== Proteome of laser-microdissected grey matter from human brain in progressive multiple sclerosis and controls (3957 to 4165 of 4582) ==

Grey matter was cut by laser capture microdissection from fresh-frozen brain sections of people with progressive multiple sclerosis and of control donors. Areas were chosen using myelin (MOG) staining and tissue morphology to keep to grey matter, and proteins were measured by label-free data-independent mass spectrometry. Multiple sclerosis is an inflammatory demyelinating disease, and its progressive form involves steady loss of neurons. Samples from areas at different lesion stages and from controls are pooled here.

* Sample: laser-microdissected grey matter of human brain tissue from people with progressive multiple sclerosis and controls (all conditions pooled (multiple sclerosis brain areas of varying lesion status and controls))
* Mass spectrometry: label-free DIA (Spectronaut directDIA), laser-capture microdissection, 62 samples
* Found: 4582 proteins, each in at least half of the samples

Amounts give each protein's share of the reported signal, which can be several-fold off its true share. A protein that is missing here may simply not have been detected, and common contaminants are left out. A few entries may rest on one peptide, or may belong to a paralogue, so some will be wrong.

3957. CAMK1G – calcium/calmodulin-dependent protein kinase  14 ppm, detected in 57 of 62
3958. CCDC47 – PAT complex subunit CCDC47  14 ppm
3959. CNBP – CCHC-type zinc finger nucleic acid binding protein  14 ppm
3960. CCAR1 – Cell division cycle and apoptosis regulator protein 1  14 ppm
3961. MFN1 – Mitofusin-1  14 ppm
3962. ABLIM3 – Actin-binding LIM protein 3  14 ppm
3963. MAGI1 – Membrane-associated guanylate kinase, WW and PDZ domain-containing protein 1  14 ppm
3964. HACE1 – E3 ubiquitin-protein ligase HACE1  14 ppm, detected in 59 of 62
3965. PLCB4 – 1-phosphatidylinositol 4,5-bisphosphate phosphodiesterase beta-4  13 ppm
3966. ATXN3 – ubiquitinyl hydrolase 1  13 ppm, detected in 61 of 62
3967. TP53I11 – Tumor protein p53-inducible protein 11  13 ppm, detected in 59 of 62
3968. QPRT – Nicotinate-nucleotide pyrophosphorylase [carboxylating]  13 ppm, detected in 57 of 62
3969. ASAP2 – Arf-GAP with SH3 domain, ANK repeat and PH domain-containing protein 2  13 ppm, detected in 61 of 62
3970. IDE – Insulin-degrading enzyme  13 ppm
3971. ALPL – Alkaline phosphatase, tissue-nonspecific isozyme  13 ppm
3972. GID8 – Glucose-induced degradation protein 8 homolog  13 ppm
3973. ALDH18A1 – Delta-1-pyrroline-5-carboxylate synthase  13 ppm
3974. DRG1 – Developmentally-regulated GTP-binding protein 1  13 ppm
3975. BRCC3 – Lys-63-specific deubiquitinase BRCC36  13 ppm
3976. HID1 – Protein HID1  13 ppm
3977. ZNF326 – DBIRD complex subunit ZNF326  13 ppm, detected in 61 of 62
3978. TSPYL4 – Testis-specific Y-encoded-like protein 4  13 ppm, detected in 60 of 62
3979. DNAJC8 – DnaJ homolog subfamily C member 8  13 ppm
3980. GBA1 – Lysosomal acid glucosylceramidase  13 ppm, detected in 59 of 62
3981. RASGRF1 – Ras-specific guanine nucleotide-releasing factor 1  13 ppm, detected in 61 of 62
3982. ZNF512 – Zinc finger protein 512  13 ppm, detected in 61 of 62
3983. NOLC1 – Nucleolar and coiled-body phosphoprotein 1  13 ppm, detected in 61 of 62
3984. RAB15 – Ras-related protein Rab-15  13 ppm, detected in 61 of 62
3985. RBM4 – RNA-binding protein 4  13 ppm
3986. CAD – Multifunctional protein CAD  13 ppm
3987. C8orf82 – UPF0598 protein C8orf82  13 ppm
3988. APCS – Serum amyloid P-component  13 ppm, detected in 60 of 62
3989. TRAF3 – TNF receptor-associated factor 3  13 ppm, detected in 50 of 62
3990. CDH11 – Cadherin-11  13 ppm, detected in 59 of 62
3991. NUDT16L1 – Tudor-interacting repair regulator protein  13 ppm, detected in 58 of 62
3992. NAA35 – N-alpha-acetyltransferase 35, NatC auxiliary subunit  13 ppm
3993. DIAPH1 – Protein diaphanous homolog 1  13 ppm
3994. GET1 – Guided entry of tail-anchored proteins factor 1  13 ppm
3995. VPS8 – Vacuolar protein sorting-associated protein 8 homolog  13 ppm
3996. LMTK2 – Serine/threonine-protein kinase LMTK2  13 ppm, detected in 61 of 62
3997. SNRNP200 – U5 small nuclear ribonucleoprotein 200 kDa helicase  13 ppm
3998. NARS2 – Asparaginyl-tRNA synthetase  13 ppm
3999. CPT1C – Palmitoyl thioesterase CPT1C  13 ppm, detected in 61 of 62
4000. PRKAG2 – 5'-AMP-activated protein kinase subunit gamma-2  13 ppm
4001. IGLV3-9/IGLV3-21 – Immunoglobulin lambda variable 3-9  13 ppm, detected in 58 of 62
4002. SETD3 – Actin-histidine N-methyltransferase  13 ppm
4003. DHRS4 – Dehydrogenase/reductase SDR family member 4  13 ppm
4004. CYB5A – Cytochrome b5  13 ppm, detected in 54 of 62
4005. NPDC1 – Neural proliferation differentiation and control protein 1  13 ppm, detected in 57 of 62
4006. HSPBP1 – Hsp70-binding protein 1  13 ppm, detected in 60 of 62
4007. PPL – Periplakin  13 ppm, detected in 50 of 62
4008. STARD7 – StAR-related lipid transfer protein 7, mitochondrial  13 ppm, detected in 57 of 62
4009. NCLN – BOS complex subunit NCLN  13 ppm
4010. UBE3C – Ubiquitin-protein ligase E3C  13 ppm
4011. RMC1 – Regulator of MON1-CCZ1 complex  13 ppm
4012. MTMR7 – Phosphatidylinositol-3-phosphate phosphatase MTMR7  13 ppm
4013. ZMPSTE24 – CAAX prenyl protease 1 homolog  13 ppm
4014. CTTNBP2 – Cortactin-binding protein 2  13 ppm, detected in 59 of 62
4015. PARS2 – Probable proline--tRNA ligase, mitochondrial  13 ppm, detected in 61 of 62
4016. THEM6 – Protein THEM6  13 ppm, detected in 56 of 62
4017. TNKS1BP1 – 182 kDa tankyrase-1-binding protein  13 ppm
4018. RILPL1 – RILP-like protein 1  13 ppm
4019. PPM1G – Protein phosphatase 1G  13 ppm
4020. SPON1 – Spondin-1  13 ppm
4021. PCSK1 – Neuroendocrine convertase 1  13 ppm
4022. HEXA – Beta-hexosaminidase subunit alpha  13 ppm, detected in 61 of 62
4023. TCEAL2 – Transcription elongation factor A protein-like 2  13 ppm, detected in 55 of 62
4024. MPDZ – Multiple PDZ domain protein  13 ppm
4025. TTYH2 – Protein tweety homolog 2  13 ppm, detected in 54 of 62
4026. NAT8L – N-acetylaspartate synthetase  13 ppm, detected in 52 of 62
4027. FGFR1OP2 – FGFR1 oncogene partner 2  13 ppm
4028. H0YIV9 – Glutamyl-tRNA(Gln) amidotransferase subunit C, mitochondrial  13 ppm, detected in 61 of 62
4029. OTUD7B – OTU domain-containing protein 7B  13 ppm, detected in 61 of 62
4030. MRPS9 – Small ribosomal subunit protein uS9m  13 ppm, detected in 55 of 62
4031. TMEM178B – Transmembrane protein 178B  13 ppm, detected in 61 of 62
4032. ITM2B – Integral membrane protein 2B  13 ppm
4033. POLR2H – DNA-directed RNA polymerases I, II, and III subunit RPABC3  13 ppm
4034. AKR1C3 – Aldo-keto reductase family 1 member C3  13 ppm, detected in 61 of 62
4035. CDH6 – Cadherin-6  13 ppm
4036. BCAR1 – Breast cancer anti-estrogen resistance protein 1  13 ppm
4037. PTPMT1 – Phosphatidylglycerophosphatase and protein-tyrosine phosphatase 1  13 ppm
4038. CD151 – CD151 antigen  12 ppm, detected in 53 of 62
4039. SPRED1 – Sprouty-related, EVH1 domain-containing protein 1  12 ppm, detected in 50 of 62
4040. COL12A1 – Collagen alpha-1(XII) chain  12 ppm, detected in 35 of 62
4041. KNDC1 – Kinase non-catalytic C-lobe domain-containing protein 1  12 ppm, detected in 61 of 62
4042. GFPT1 – Glutamine--fructose-6-phosphate aminotransferase [isomerizing] 1  12 ppm
4043. PHKA1 – Phosphorylase b kinase regulatory subunit alpha, skeletal muscle isoform  12 ppm, detected in 59 of 62
4044. SEC24B – Protein transport protein Sec24B  12 ppm
4045. MIX23 – Protein MIX23  12 ppm, detected in 60 of 62
4046. CSNK1A1 – Casein kinase I isoform alpha  12 ppm
4047. SLC20A2 – Sodium-dependent phosphate transporter 2  12 ppm, detected in 55 of 62
4048. MAP7D2 – MAP7 domain-containing protein 2  12 ppm
4049. DMXL1 – DmX-like protein 1  12 ppm
4050. MPO – Myeloperoxidase  12 ppm, detected in 57 of 62
4051. CNR1 – Cannabinoid receptor 1  12 ppm, detected in 59 of 62
4052. VPS13D – Intermembrane lipid transfer protein VPS13D  12 ppm
4053. MPP7 – MAGUK p55 subfamily member 7  12 ppm
4054. CHM – Rab proteins geranylgeranyltransferase component A 1  12 ppm, detected in 61 of 62
4055. DAP3 – Small ribosomal subunit protein mS29  12 ppm
4056. MOSPD2 – Motile sperm domain-containing protein 2  12 ppm, detected in 54 of 62
4057. MROH1 – Maestro heat-like repeat-containing protein family member 1  12 ppm
4058. CENPV – Centromere protein V  12 ppm
4059. RBSN – Rabenosyn-5  12 ppm
4060. MAP4K4 – non-specific serine/threonine protein kinase  12 ppm
4061. SPHK2 – Sphingosine kinase 2  12 ppm, detected in 61 of 62
4062. MOCS1 – Molybdenum cofactor biosynthesis protein 1  12 ppm
4063. PISD – Phosphatidylserine decarboxylase proenzyme, mitochondrial  12 ppm, detected in 50 of 62
4064. UPF2 – Regulator of nonsense transcripts 2  12 ppm
4065. PTPRF – Receptor-type tyrosine-protein phosphatase F  12 ppm
4066. SVOP – Synaptic vesicle 2-related protein  12 ppm
4067. RPA1 – Replication protein A 70 kDa DNA-binding subunit  12 ppm
4068. PSD2 – PH and SEC7 domain-containing protein 2  12 ppm
4069. MRPS6 – Small ribosomal subunit protein bS6m  12 ppm, detected in 51 of 62
4070. OCIAD2 – OCIA domain-containing protein 2  12 ppm
4071. TTC9C – Tetratricopeptide repeat protein 9C  12 ppm
4072. ZNF365 – Protein ZNF365  12 ppm, detected in 58 of 62
4073. YLPM1 – YLP motif-containing protein 1  12 ppm, detected in 61 of 62
4074. EDC4 – Enhancer of mRNA-decapping protein 4  12 ppm
4075. RBBP9 – Serine hydrolase RBBP9  12 ppm
4076. PLIN4 – Perilipin-4  12 ppm
4077. UBR3 – E3 ubiquitin-protein ligase UBR3  12 ppm
4078. CHMP4A – Charged multivesicular body protein 4a  12 ppm
4079. LEMD2 – LEM domain-containing protein 2  12 ppm, detected in 57 of 62
4080. BLOC1S1 – Biogenesis of lysosome-related organelles complex 1 subunit 1  12 ppm, detected in 51 of 62
4081. CLIP3 – CAP-Gly domain-containing linker protein 3  12 ppm
4082. LRPAP1 – Alpha-2-macroglobulin receptor-associated protein  12 ppm
4083. WDR5 – WD repeat-containing protein 5  12 ppm, detected in 60 of 62
4084. TUBGCP2 – Gamma-tubulin complex component 2  12 ppm, detected in 58 of 62
4085. PACSIN3 – Protein kinase C and casein kinase substrate in neurons protein 3  12 ppm
4086. EMC8 – ER membrane protein complex subunit 8  12 ppm
4087. SUN2 – SUN domain-containing protein 2  12 ppm, detected in 57 of 62
4088. MSRB2 – Methionine-R-sulfoxide reductase B2, mitochondrial  12 ppm, detected in 52 of 62
4089. CACNB1 – Voltage-dependent L-type calcium channel subunit beta-1  12 ppm
4090. LRFN3 – Leucine-rich repeat and fibronectin type-III domain-containing protein 3  12 ppm, detected in 52 of 62
4091. SMCR8 – Guanine nucleotide exchange protein SMCR8  12 ppm, detected in 61 of 62
4092. HABP4 – Intracellular hyaluronan-binding protein 4  12 ppm
4093. RPS6KB1 – Ribosomal protein S6 kinase beta-1  12 ppm, detected in 61 of 62
4094. ABCF3 – ATP-binding cassette sub-family F member 3  12 ppm, detected in 61 of 62
4095. NDUFAF6 – NADH dehydrogenase (ubiquinone) complex I, assembly factor 6  12 ppm
4096. APOC3 – Apolipoprotein C-III  12 ppm, detected in 55 of 62
4097. FIG4 – Polyphosphoinositide phosphatase  12 ppm, detected in 61 of 62
4098. CLDN10 – Claudin-10  11 ppm
4099. GAR1 – H/ACA ribonucleoprotein complex subunit 1  11 ppm
4100. FERRY3 – Ferry endosomal RAB5 effector complex subunit 3  11 ppm, detected in 55 of 62
4101. PIK3CB – Phosphatidylinositol 4,5-bisphosphate 3-kinase catalytic subunit beta isoform  11 ppm, detected in 58 of 62
4102. MAP3K7 – Mitogen-activated protein kinase kinase kinase 7  11 ppm
4103. TRAPPC12 – Trafficking protein particle complex subunit 12  11 ppm
4104. SRRM1 – Serine/arginine repetitive matrix protein 1  11 ppm
4105. CA8 – Carbonic anhydrase-related protein  11 ppm, detected in 54 of 62
4106. ENTPD2 – Ectonucleoside triphosphate diphosphohydrolase 2  11 ppm, detected in 57 of 62
4107. GPC4 – Glypican-4  11 ppm, detected in 52 of 62
4108. TFCP2 – Alpha-globin transcription factor CP2  11 ppm, detected in 53 of 62
4109. SCRN3 – Secernin-3  11 ppm
4110. BLTP3B – Bridge-like lipid transfer protein family member 3B  11 ppm
4111. LCLAT1 – Lysocardiolipin acyltransferase 1  11 ppm, detected in 51 of 62
4112. SLC25A18 – Mitochondrial glutamate carrier 2  11 ppm
4113. EPM2A – Laforin  11 ppm
4114. APLP2 – Amyloid beta precursor like protein 2  11 ppm
4115. VPS37A – Vacuolar protein sorting-associated protein 37A  11 ppm
4116. NUP62 – Nuclear pore glycoprotein p62  11 ppm
4117. RANBP3 – Ran-binding protein 3  11 ppm
4118. DYRK1A – Dual specificity tyrosine-phosphorylation-regulated kinase 1A  11 ppm
4119. SNX32 – Sorting nexin-32  11 ppm
4120. NUP50 – Nuclear pore complex protein Nup50  11 ppm, detected in 52 of 62
4121. YIPF5 – Protein YIPF5  11 ppm, detected in 61 of 62
4122. RABGAP1L – Rab GTPase-activating protein 1-like  11 ppm, detected in 59 of 62
4123. MRPS35 – Small ribosomal subunit protein mS35  11 ppm, detected in 59 of 62
4124. ADH1B – All-trans-retinol dehydrogenase [NAD(+)] ADH1B  11 ppm, detected in 56 of 62
4125. ZRANB2 – Zinc finger Ran-binding domain-containing protein 2  11 ppm
4126. OXSM – 3-oxoacyl-[acyl-carrier-protein] synthase, mitochondrial  11 ppm, detected in 56 of 62
4127. EFL1 – Elongation factor-like GTPase 1  11 ppm
4128. THSD7A – Thrombospondin type-1 domain-containing protein 7A  11 ppm, detected in 60 of 62
4129. MRPL11 – Large ribosomal subunit protein uL11m  11 ppm, detected in 59 of 62
4130. RIMS2 – Regulating synaptic membrane exocytosis protein 2  11 ppm
4131. EFNB2 – Ephrin-B2  11 ppm
4132. CPD – Carboxypeptidase D  11 ppm
4133. KSR1 – Kinase suppressor of Ras 1  11 ppm
4134. SV2C – Synaptic vesicle glycoprotein 2C  11 ppm, detected in 60 of 62
4135. RABEP2 – Rab GTPase-binding effector protein 2  11 ppm, detected in 61 of 62
4136. BSDC1 – BSD domain-containing protein 1  11 ppm
4137. EVI5L – EVI5-like protein  11 ppm
4138. SYTL2 – Synaptotagmin-like protein 2  11 ppm, detected in 61 of 62
4139. MINDY2 – Ubiquitin carboxyl-terminal hydrolase MINDY-2  11 ppm, detected in 57 of 62
4140. BRINP1 – BMP/retinoic acid-inducible neural-specific protein 1  11 ppm
4141. NBAS – NBAS subunit of NRZ tethering complex  11 ppm
4142. PUM1 – Pumilio homolog 1  11 ppm
4143. SLC39A6 – Zinc transporter ZIP6  11 ppm, detected in 60 of 62
4144. CARMIL1 – F-actin-uncapping protein LRRC16A  11 ppm
4145. TCEAL5 – Transcription elongation factor A protein-like 5  11 ppm, detected in 59 of 62
4146. HOMER2 – Homer protein homolog 2  11 ppm, detected in 61 of 62
4147. ROBO2 – Roundabout homolog 2  11 ppm, detected in 54 of 62
4148. INSR – Insulin receptor  11 ppm, detected in 60 of 62
4149. HMGN1 – Non-histone chromosomal protein HMG-14  11 ppm, detected in 59 of 62
4150. DFFA – DNA fragmentation factor subunit alpha  11 ppm
4151. ITIH1 – Inter-alpha-trypsin inhibitor heavy chain H1  11 ppm, detected in 56 of 62
4152. ZNF638 – Zinc finger protein 638  11 ppm, detected in 60 of 62
4153. NOS1 – Nitric oxide synthase 1  11 ppm
4154. PRPF40A – Pre-mRNA-processing factor 40 homolog A  11 ppm, detected in 61 of 62
4155. UBXN7 – UBX domain-containing protein 7  11 ppm, detected in 58 of 62
4156. PCDH19 – Protocadherin-19  11 ppm, detected in 61 of 62
4157. ELAPOR1 – Endosome/lysosome-associated apoptosis and autophagy regulator 1  11 ppm, detected in 54 of 62
4158. ANKRD13D – Ankyrin repeat domain-containing protein 13D  11 ppm
4159. MYCBP2 – E3 ubiquitin-protein ligase MYCBP2  11 ppm
4160. HSP90AA4P – Putative heat shock protein HSP 90-alpha A4  11 ppm, detected in 43 of 62
4161. JPH1 – Junctophilin-1  11 ppm, detected in 58 of 62
4162. TUBGCP3 – Gamma-tubulin complex component 3  11 ppm, detected in 46 of 62
4163. GBP1 – Guanylate-binding protein 1  11 ppm, detected in 57 of 62
4164. CORO2A – Coronin-2A  11 ppm
4165. SPAST – Spastin  11 ppm, detected in 56 of 62